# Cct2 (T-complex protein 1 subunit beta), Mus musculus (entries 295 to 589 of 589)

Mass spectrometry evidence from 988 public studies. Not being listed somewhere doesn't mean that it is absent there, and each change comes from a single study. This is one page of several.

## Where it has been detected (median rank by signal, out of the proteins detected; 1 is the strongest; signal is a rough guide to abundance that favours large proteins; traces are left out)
- right ventricle	#580 of 4800 (4 studies, 360 to 1500)
- muscle stem cells	#650 of 5900 (2 studies, 450 to 850)
- gonadal white adipocytes	#750 of 7600 (1 study)
- synovial fluid	#380 of 2000 (1 study)
- thoracic aorta	#570 of 4400 (2 studies, 470 to 670)
- skin	#450 of 2600 (4 studies, 310 to 500)
- cardiomyocytes	#380 of 1800 (3 studies, 280 to 720)
- mesangial cells	#530 of 3500 (1 study)
- triceps brachii muscle	#400 of 2000 (1 study)
- Paneth cells (Mus musculus with Salmonella enterica)	#610 of 4600 (1 study)
- brown adipose tissue	#560 of 3800 (12 studies, middle half 430 to 650)
- brain endothelial cells	#500 of 3100 (7 studies, 280 to 1100)
- cortical GFP-negative cells	#570 of 3900 (2 studies, 490 to 660)
- aorta	#480 of 2800 (6 studies, 250 to 710)
- cecal submucosal edema	#420 of 2100 (1 study)
- caudate putamen	#360 of 1500 (1 study)
- motor cortex	#430 of 2100 (1 study)
- colon epithelium (Mus musculus with Citrobacter rodentium)	#760 of 6300 (1 study)
- dentate gyrus	#590 of 3800 (2 studies, 280 to 900)
- middle cerebral artery	#320 of 1100 (1 study)
- kidney abscess (Mus musculus with Staphylococcus aureus)	#440 of 2100 (1 study)
- heart	#580 of 3400 (38 studies, middle half 470 to 680)
- subcutaneous adipose tissue	#790 of 6200 (2 studies, 730 to 840)
- kidney tubules	#790 of 6100 (2 studies, 700 to 880)
- intestine	#790 of 6000 (4 studies, 230 to 1200)
- heart infarct border zone	#550 of 2900 (1 study)
- splenic red pulp macrophages	#840 of 6400 (1 study)
- prostate	#590 of 3100 (2 studies, 540 to 640)
- Purkinje cells	#540 of 2600 (1 study)
- adipose tissue	#860 of 6500 (1 study)
- skeletal muscle endothelial cells	#310 of 810 (1 study)
- glomerulus	#700 of 4200 (5 studies, 300 to 910)
- muscle-tendon junction	#640 of 3400 (1 study)
- subcutaneous white adipose tissue	#870 of 6100 (3 studies, 500 to 920)
- ileum (Mus musculus with Schistosoma mansoni)	#370 of 1100 (1 study)
- tendon	#610 of 3000 (2 studies, 320 to 900)
- small mesenteric artery	#370 of 1100 (1 study)
- cornea	#360 of 1000 (2 studies, 340 to 380)
- lacrimal gland	#440 of 1500 (1 study)
- quadriceps muscle	#650 of 3100 (3 studies, 340 to 1100)
- liver-recruited macrophages	#800 of 4600 (1 study)
- primary hepatocytes	#840 of 4900 (2 studies, 580 to 1100)
- intestinal dendritic cells	#290 of 580 (1 study)
- abscess interface (Mus musculus with Staphylococcus aureus)	#560 of 2200 (1 study)
- kidney cortex	#510 of 1700 (2 studies, 470 to 550)
- soleus muscle	#730 of 3500 (8 studies, middle half 550 to 960)
- skeletal muscle	#730 of 3200 (16 studies, middle half 390 to 890)
- heart endothelial cells	#370 of 820 (1 study)
- blood myeloid cells	#1000 of 6000 (1 study)
- ear dermis	#570 of 2000 (1 study)
- extensor digitorum longus muscle	#780 of 3400 (2 studies, 600 to 960)
- superior mesenteric artery	#670 of 2400 (1 study)
- saliva	#720 of 2700 (1 study)
- kidney (Mus musculus with Mouse kidney parvovirus)	#630 of 2100 (1 study)
- tibialis anterior muscle	#620 of 2000 (3 studies, 380 to 1000)
- back skin dermis	#610 of 1900 (1 study)
- tear fluid	#520 of 1300 (2 studies, 360 to 670)
- intestinal villus	#460 of 1000 (1 study)
- aortic root	#740 of 2400 (1 study)
- flexor digitorum brevis muscle	#620 of 1700 (1 study)
- cornea (Mus musculus with Homo sapiens)	#440 of 830 (1 study)
- gastrocnemius muscle	#850 of 3100 (6 studies, 360 to 1000)
- periodontal ligament	#340 of 500 (1 study)
- blood plasma	#690 of 1700 (2 studies, 630 to 750)
- kidney glomerulus	#1600 of 8800 (1 study)
- skeletal muscle fibers	#700 of 1700 (2 studies, 540 to 860)
- intestinal crypt (Paneth cell-enriched)	#640 of 1000 (1 study)
- trachea	#760 of 1300 (1 study)
- intestinal crypts	#1400 of 3800 (2 studies, 1300 to 1500)
- hippocampal graft (Homo sapiens with Mus musculus)	#2000 of 7600 (1 study)
- cerebral microvessels	#1100 of 2300 (1 study)
- cecal contents (microbial community with Mus musculus)	#1000 of 1800 (1 study)
- cerebrospinal fluid	#1500 of 2500 (2 studies, 1400 to 1700)
- pancreatic ductal adenocarcinoma xenograft (Homo sapiens with Mus musculus)	#1700 of 2800 (1 study)
- mammary xenograft tumor (Homo sapiens with Mus musculus)	#4600 of 8100 (1 study)

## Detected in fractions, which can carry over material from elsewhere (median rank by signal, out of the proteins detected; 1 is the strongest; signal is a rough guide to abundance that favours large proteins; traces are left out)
- RAW264.7 osteoclast-like cells, extracellular vesicles	#9 of 610 (1 study)
- neocortex, 80S ribosomes	#35 of 2200 (1 study)
- J774 macrophages, light membranes	#42 of 3100 (1 study)
- MH-S cells, extracellular vesicles	#55 of 4300 (1 study)
- embryonic stem cells, cytosol	#49 of 3300 (1 study)
- embryonic fibroblasts, membranes	#59 of 3700 (1 study)
- MIN6 cells, extracellular vesicles	#32 of 1100 (1 study)
- pancreas, soluble fraction	#78 of 4000 (1 study)
- SCLC cells, extracellular vesicles	#63 of 2300 (1 study)
- cortical neurons, axons	#48 of 1100 (1 study)
- embryonic stem cells, nucleus	#100 of 4200 (3 studies, 50 to 540)
- frontal cortex, synaptosomes	#90 of 3000 (1 study)
- hepatic stellate cells, membranes	#100 of 3900 (1 study)
- embryonic stem cells, ribosome pellet	#49 of 730 (1 study)
- bone marrow c-Kit+ cells, culture medium	#68 of 1000 (1 study)
- dermal microvascular endothelial cells, extracellular vesicles	#120 of 3300 (1 study)
- cytotoxic T cells, extracellular vesicles	#72 of 1100 (2 studies, 62 to 83)
- C2C12 cells, cytoplasm	#190 of 6900 (1 study)
- testis, 80S ribosomes	#85 of 1400 (1 study)
- epiblast stem cells, chromatin	#150 of 4000 (1 study)
- MC38 cells, culture medium	#98 of 1800 (1 study)
- brain endothelial cells, extracellular vesicles	#160 of 4900 (1 study)
- cerebellar neurons, axons	#81 of 1100 (1 study)
- E0771 LM2 cells, plasma membrane	#140 of 3300 (1 study)
- retina photoreceptor segments, photoreceptor segments	#140 of 3000 (1 study)
- bone marrow, cytoplasm	#220 of 7300 (1 study)
- neocortex, polysomes	#120 of 2000 (1 study)
- hepatic stellate cells, cytosol	#150 of 3100 (1 study)
- stem cells, chromatin	#170 of 4300 (1 study)
- Neuro-2a cells, soluble fraction	#96 of 1300 (1 study)
- iKras PDAC cells, OOPS organic phase	#140 of 2600 (1 study)
- retina outer nuclear layer, outer nuclear layer	#160 of 3200 (1 study)
- 4T1 cells, small extracellular vesicles	#160 of 3300 (2 studies, 160 to 170)
- 4T1 cells, extracellular vesicles	#96 of 1100 (1 study)
- embryonic fibroblasts, cytoplasm	#130 of 2000 (1 study)
- RAW264.7 cells, culture medium	#78 of 680 (1 study)
- primary myoblasts, cytoplasm	#190 of 3800 (1 study)
- liver, post-nuclear supernatant	#190 of 3800 (1 study)
- splenic dendritic cells, intracellular compartment	#120 of 1500 (1 study)
- embryonic fibroblasts, chromatin gradient fraction 5	#76 of 570 (1 study)
- intestinal organoids, mitochondria	#160 of 2700 (1 study)
- liver, extracellular vesicles	#120 of 1400 (1 study)
- cortical neuron soma, soma	#240 of 5800 (1 study)
- cortical cultures, culture medium (Mus musculus with Human alphaherpesvirus 1)	#170 of 2600 (1 study)
- astrocytes, culture medium	#200 of 3400 (1 study)
- cortical neurons, membranes	#150 of 1900 (1 study)
- cytotoxic T cells, culture medium	#120 of 1000 (1 study)
- mesothelial cells, cytosol	#240 of 4200 (1 study)
- cerebral cortex, synaptic fraction	#160 of 1700 (1 study)
- lung, soluble fraction	#170 of 1900 (1 study)
- cortical neuron neurites, neurites	#260 of 4500 (1 study)
- cancer-associated fibroblasts, culture medium	#230 of 3400 (1 study)
- cortical cultures, culture medium	#200 of 2500 (1 study)
- small intestinal epithelial cells, cytosol	#290 of 4900 (1 study)
- macrophages, ribosomes	#160 of 1400 (1 study)
- embryonic stem cells, ribosome-associated proteins	#120 of 730 (1 study)
- C2C12 myotubes, culture medium	#150 of 1200 (1 study)
- mouse embryonic fibroblasts, extracellular vesicles	#87 of 380 (1 study)
- TKE2 cells, extracellular vesicles	#150 of 1200 (1 study)
- embryonic fibroblasts, chromatin gradient fraction 4	#200 of 1900 (1 study)
- retina, membranes	#230 of 2600 (2 studies, 220 to 250)
- bone marrow-derived macrophages, extracellular vesicles	#130 of 830 (1 study)
- heart, membranes	#320 of 4900 (1 study)
- early differentiated embryonic stem cells, chromatin	#300 of 4200 (1 study)
- bronchoalveolar lavage fluid, extracellular vesicles	#84 of 330 (1 study)
- MC3T3-E1 cells, matrix vesicles	#190 of 1600 (1 study)
- heart left ventricle, soluble fraction	#290 of 3800 (1 study)
- T cells, extracellular vesicles	#120 of 620 (1 study)
- brain endothelial cells, culture medium	#220 of 2000 (1 study)
- lung, nuclear extract	#430 of 7400 (1 study)
- 9091 pancreatic cancer cells, culture medium	#270 of 2700 (1 study)
- hippocampus, cytosol	#460 of 7800 (1 study)
- liver, nuclear extract	#420 of 6500 (1 study)
- embryonic stem cells, nuclear extract	#300 of 3200 (2 studies, 91 to 500)
- T-cell blasts, T-cell immunological synaptosomes	#300 of 3300 (1 study)
- bone marrow-derived macrophages, culture medium	#180 of 1200 (1 study)
- brain, synaptic vesicles	#300 of 3100 (1 study)
- brain, synaptoneurosomes	#360 of 4300 (1 study)
- bone marrow neutrophils, neutrophil extracellular traps (Mus musculus with SFTS virus)	#350 of 4200 (1 study)
- cerebral cortex, synaptoneurosomes	#400 of 5500 (2 studies, 350 to 460)
- 3T3-J2 fibroblasts, culture medium	#180 of 1100 (1 study)
- liver, cytoplasm	#460 of 6600 (1 study)
- pancreatic cancer cells, culture medium	#300 of 2800 (1 study)
- liver, extracellular matrix	#300 of 2800 (1 study)
- lung, insoluble fraction	#250 of 2000 (1 study)
- hepatocytes, culture medium	#210 of 1400 (1 study)
- 8661 pancreatic cancer cells, culture medium	#290 of 2600 (1 study)
- cerebral cortex, synaptosomes	#460 of 6400 (2 studies, 310 to 610)
- B16-F10 cells, extracellular vesicles	#220 of 1400 (2 studies, 210 to 220)
- cerebral cortex, cytosol	#520 of 8200 (1 study)
- T-cell blasts, exosomes	#320 of 3100 (1 study)
- bone marrow neutrophils, neutrophil extracellular traps	#400 of 4600 (1 study)
- gastrocnemius muscle, soluble fraction	#380 of 4300 (1 study)
- hippocampus, FACS-sorted mossy fiber synaptosomes	#290 of 2400 (1 study)
- iKras PDAC cells, RNA-bound proteins (OOPS interface)	#270 of 2200 (1 study)
- hippocampus, soluble fraction	#230 of 1500 (1 study)
- striatum, synaptosomes	#530 of 7800 (1 study)
- cerebellum, synaptic membranes	#330 of 3000 (1 study)
- small intestinal epithelial cells, membranes	#500 of 6400 (1 study)
- B16-F1 cells, extracellular vesicles	#240 of 1500 (1 study)
- B16-F1R2 cells, extracellular vesicles	#250 of 1500 (1 study)
- embryonic stem cells, mitotic chromosomes	#360 of 3100 (1 study)
- brain, membranes	#410 of 3900 (3 studies, 360 to 740)
- embryonic stem cells, acid-extracted histones	#170 of 720 (2 studies, 36 to 310)
- kidney, nuclear extract	#550 of 7200 (1 study)
- spinal cord, insoluble fraction	#400 of 3800 (1 study)
- RAW264.7 cells, phagosomes	#370 of 2800 (1 study)
- 4T1 cells, big extracellular vesicles	#170 of 620 (1 study)
- embryonic fibroblasts, chromatin gradient fraction 2	#310 of 1900 (1 study)
- embryonic tissues, ribosomes	#170 of 570 (1 study)
- brain microvessels, microvascular fragments	#680 of 9100 (1 study)
- lung, extracellular vesicles	#440 of 3600 (1 study)
- embryonic fibroblasts, chromatin gradient fraction 3	#230 of 990 (1 study)
- pachytene/diplotene/diakinesis spermatocytes, chromatin	#340 of 2000 (1 study)
- GT1-7 cells, mitochondria	#440 of 3400 (1 study)
- cultured cancer cell lines, extracellular vesicles	#280 of 1400 (1 study)
- brown adipocytes, mitochondria	#440 of 3200 (1 study)
- brain, mitochondria	#400 of 2700 (2 studies)
- mesothelial cells, membranes	#600 of 6000 (1 study)
- GT1-7 cells, light organelle pellet	#460 of 3500 (1 study)
- hippocampus, synaptosomes	#490 of 3900 (6 studies, 67 to 560)
- B16-F10 cells, protein aggregates	#300 of 1400 (1 study)
- synaptosomes	#400 of 2300 (2 studies, 380 to 420)
- Tm1 cells, culture medium	#260 of 940 (1 study)
- Melan-A cells, extracellular vesicles	#250 of 830 (1 study)
- placenta, extracellular vesicles	#300 of 1200 (1 study)
- brain, extracellular vesicles	#400 of 2100 (3 studies, 46 to 630)
- induced regulatory T cells, cell surface	#430 of 2400 (1 study)
- liver, membranes	#520 of 3500 (1 study)
- inferior colliculus, synaptosome-enriched P2 fraction	#620 of 4700 (1 study)
- hippocampus, synaptic membranes	#480 of 2900 (1 study)
- bone marrow, membranes	#850 of 8500 (1 study)
- embryonic fibroblasts, culture medium	#440 of 2300 (2 studies, 190 to 700)
- skeletal muscle, cytosol	#360 of 1500 (1 study)
- brown adipose tissue, mitochondria	#620 of 4300 (1 study)
- pancreas, extracellular matrix-enriched fraction	#330 of 1200 (1 study)
- lung, integral membranes	#450 of 2200 (1 study)
- prefrontal cortex, synaptic membranes	#540 of 3100 (1 study)
- skeletal muscle, soluble fraction	#540 of 3100 (1 study)
- striatum synaptosomes, synaptosomes	#500 of 2500 (1 study)
- embryonic stem cells, chromatin	#620 of 3900 (4 studies, 250 to 1100)
- hippocampus, P2 membrane fraction	#550 of 2900 (1 study)
- brain, synaptosomes	#460 of 1800 (1 study)
- Engelbreth-Holm-Swarm sarcoma, extracellular matrix	#440 of 1600 (1 study)
- C2C12 cells, nucleus	#850 of 5800 (1 study)
- brain and spinal cord, myelin	#740 of 4400 (1 study)
- pluripotent stem cells, chromatin	#850 of 5600 (1 study)
- leptotene/zygotene spermatocytes, chromatin	#480 of 1700 (1 study)
- reprogrammed hepatocytes, culture medium	#480 of 1700 (1 study)
- spleen, integral membranes	#610 of 2200 (1 study)
- gonadal white adipocytes, culture medium	#1100 of 6900 (1 study)
- striatum, synaptic membranes	#700 of 2700 (2 studies, 590 to 820)
- kidney, extracted fraction	#670 of 2300 (1 study)
- heart, mitochondria	#850 of 3000 (1 study)

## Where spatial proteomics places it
- cytosol	RAW264.7 cells
- cytoplasm	liver

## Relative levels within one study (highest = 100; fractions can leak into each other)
- intestinal smooth muscle 100, intestinal villus 48, intestinal crypt (Paneth cell-enriched) 33
- thymus 100, spleen 61, kidney 16, lung 15
- BV-2 cells 100, cultured microglia 60, microglia 33
- bone marrow 100, brain 94, spleen 85, lung 68, down to heart 42
- dorsal root ganglion 100, dorsal spinal cord 71, sciatic nerve 59, paw skin 48
- fractions of neural stem cells: nucleus 100, cytosol 50, whole 49
- rod photoreceptors 100, cone photoreceptors 86, retina 34
- fractions of 4T1 cells: 2800 g pellet 100, small extracellular vesicles 95, large extracellular vesicles 86, blebbisomes 38, down to motile vesicles 5

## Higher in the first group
- LPS + IL-4 stimulation vs naive, in primary B cells from mouse lymph nodes, activated in culture: 1.9× (n=3)
- activated vs naive, in primary B cells from mouse lymph nodes: 2.5× (n=3)
- LPS and IL-4 (24 h) vs naive, in CD19+ B cells sorted from lymph nodes of adult C57BL/6 mice: 1.9× (n=3)
- anti-CD40 + IL-4 (40 h) vs naive, in B cells purified from lymph nodes of adult C57BL/6 mice: 1.6× (n=3)
- anti-IgM (40 h) vs naive, in B cells purified from lymph nodes of adult C57BL/6 mice: 2.1× (n=3)
- anti-IgM + anti-CD40 (40 h) vs naive, in B cells purified from lymph nodes of adult C57BL/6 mice: 2.4× (n=3)
- anti-IgM + anti-CD40 + IL-4 (40 h) vs naive, in B cells purified from lymph nodes of adult C57BL/6 mice: 2.2× (n=3)
- anti-IgM + IL-4 (40 h) vs naive, in B cells purified from lymph nodes of adult C57BL/6 mice: 1.8× (n=3)
- CD3/CD28 stimulation for 48 h vs not stimulated, Foxk1 knockout, in CD8+ T cells from wild-type mice: 1.7× (n=4)
- glutamate (30 min) vs untreated, in cultured primary cortical neurons from mouse embryos (DIV7): 1.8× (n=3)
- day 3 vs day 0 of reprogramming, wild-type, in mouse embryonic fibroblasts and early iPSC colonies during reprogramming with Yamanaka factors: 2× (n=3)
- day 3 vs day 0 of reprogramming, CYLD-deficient, in mouse embryonic fibroblasts and early iPSC colonies during reprogramming with Yamanaka factors: 1.5× (n=3)
- serum/LIF steady state vs 2iL ground state, in mouse E14Tg2a embryonic stem cells: 1.5× (n=3)
- heterozygous Chchd10 mutant knock-in vs wild type, in heart tissue of mice: 1.4× (n=4)
- Coxiella burnetii infection vs uninfected, in extracellular vesicles from J774 mouse macrophage cultures: 1.6×
- MYC-driven hepatocellular carcinoma (MYC on) vs normal liver (MYC off), in liver of LAP-tTA/tetO-MYC mice: 3× (n=9)
- 24 h activation with anti-CD3/CD28 vs resting, young mice, in naive CD4+ T cells purified from spleens of mice: 2× (n=3)
- 24 h 2D culture of primary hepatocytes vs whole liver, in primary hepatocytes isolated from liver of adult male C57BL/6NTac mice and 2D-cultured vs liver of adult male C57BL/6NTac mice: 2.7× (n=8)

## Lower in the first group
- aged vs postnatal day 25, in brain of mice: 2.7× (n=3)
- 4 weeks vs 1 week of age, in brain of C57BL/6J mice: 1.7× (n=9)
- Cct8 knockout vs wild type, resting, in naive CD4 T cells sorted from lymph nodes of mice: 2.6× (n=3)
- mTOR inhibitor (48 h) vs untreated, in mouse E14 embryonic stem cells: 1.5× (n=3)
- RAPIDASH eluate vs sucrose cushion pellet, in ribosome-associated proteins enriched by RAPIDASH from mouse E14 embryonic stem cells vs ribosome-containing sucrose cushion pellet from mouse E14 embryonic stem cells: 1.6× (n=3)
- Apc/Smad4 intestinal cancer cachexia vs wild-type littermates, females, in liver of C57BL/6N-background mice: 1.3× (n=2)
- IMT vs vehicle, both on a chow diet, in ultrapure mitochondria isolated from liver of adult male C57BL/6N mice on a chow diet: 1.9× (n=3)
- day 21 vs day 7 of osteogenic differentiation, in matrix vesicles isolated from extracellular matrix of MC3T3-E1 mouse osteoblast cultures: 2.2× (n=3)
- Mov10l1 conditional knockout vs littermate control, in testes of adult mice: 1.5× (n=5)

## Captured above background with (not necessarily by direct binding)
- wild-type bait pull-down vs control pull-down, in affinity pull-downs from cultured mouse cells: 4× (n=3)
- TBK1 pull-down vs GFP alone, in affinity pull-downs from cultured mouse cells: 31× (n=8)
- TUBA4A pull-down vs GFP alone, in affinity pull-downs from cultured mouse cells: 71000× (n=8)
- HDAC1-FLAG pull-down vs control pull-down, in anti-FLAG pull-downs from mouse embryonic fibroblasts: 38× (n=4)
- GFP-Klhl13 Kelch domain pull-down vs GFP alone, in anti-GFP pull-downs from female 1.8XX mouse embryonic stem cells with homozygous Klhl13 deletion expressing GFP-tagged constructs: 260× (n=3)
- FLAG-Eif4a2 PTC pull-down vs empty FLAG vector, in anti-FLAG pull-downs from Eif4a2-knockout mouse embryonic stem cells: 2.2× (n=3)
- wild-type Morc3-3xFLAG rescue pull-down vs untagged control pull-down, in anti-FLAG pull-downs from crosslinked chromatin of mouse embryonic stem cells: 2.7× (n=3)
- mTurbo-RBM7 (10 min biotin) vs untagged cells (10 min biotin), in streptavidin pull-downs from mouse embryonic stem cells: 2.3× (n=3)
- wild-type HDAC1-Flag pull-down vs no-rescue control pull-down, in anti-FLAG pull-downs from Hdac1/2 double-knockout mouse embryonic stem cells: quantified only in HDAC1 WT (n=4)
- APEX2-CCNF biotinylation with biotin-phenol vs without biotin-phenol, in streptavidin pull-downs from mouse N2a cells stably expressing myc-APEX2-CCNF: 2.9× (n=3)
- wild-type Cplx4 peptide pull-down vs SNARE-binding-deficient mutant Cplx4 peptide pull-down, in Cplx4 peptide affinity purifications from detergent extracts of adult mouse retina: 3.5× (n=6, technical repeats)

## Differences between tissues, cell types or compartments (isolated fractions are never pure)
- MoVes vs small EVs, in extracellular vesicles from mouse 4T1 breast cancer cells: 19× lower (n=3)
- MoVes vs large EVs, in extracellular vesicles from mouse 4T1 breast cancer cells: 21× lower (n=3)
- brain capillary fraction vs whole brain lysate, in Mus musculus: 1.8× lower (n=4)
- isolated brain endothelial cells vs full brain tissue, in Mus musculus: 1.8× lower (n=4)
- crypt region (Paneth cell-enriched) vs smooth muscle, in laser-capture microdissected regions of mouse small intestine: 3× lower (n=3)
- kidney vs brain, in Mus musculus: 1.5× lower (n=2)
- kidney vs liver, ZT7, in Mus musculus nuclear extract: 1.6× lower (n=3)
- pericentric heterochromatin vs whole nuclei, liver, in Mus musculus liver: 21× lower (n=3)
- lung vs liver, ZT7, in Mus musculus nuclear extract: 1.5× lower (n=3)
- lung vs liver, ZT10, in Mus musculus nuclear extract: 1.7× lower (n=3)
- nucleus vs whole cell input, in mouse neural stem cells: 2× higher (n=4)
- nucleus vs cytosol, in mouse neural stem cells: 2× higher (n=4)
- TIS vs parental cell lysate, in Mus musculus T-cell blasts: 1.6× lower (n=3)

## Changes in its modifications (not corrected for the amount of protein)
- S260 phosphorylation (P80314): insulin stimulation vs no insulin, both untreated, in 3T3-L1 adipocytes differentiated in culture from fibroblasts: 20× higher (n=4)
- S260 phosphorylation (P78371): 4OHT induction of cRAF-ErT2 (2 h) vs non-induced, both with DMSO, in Erk1-knockout, Erk2-null mouse embryonic stem cells expressing analogue-sensitive Erk2 Q103A and inducible cRAF-ErT2: 5.7× higher (n=3)
- S260 phosphorylation (P78371): 1-NM-PP1 vs DMSO pretreatment, both with 4OHT induction, in Erk1-knockout, Erk2-null mouse embryonic stem cells expressing analogue-sensitive Erk2 Q103A and inducible cRAF-ErT2: 5.1× lower (n=3)
- S260 phosphorylation (P80314): norepinephrine (30 min) vs untreated, in isolated pancreatic islets of mice: 1.5× lower (n=3)
- Y297 phosphotyrosine (P80314): Fgfr2 lacking exon 18 vs full-length Fgfr2, in mouse NMuMG mammary epithelial cells stably expressing the indicated construct: 1.8× higher (n=3)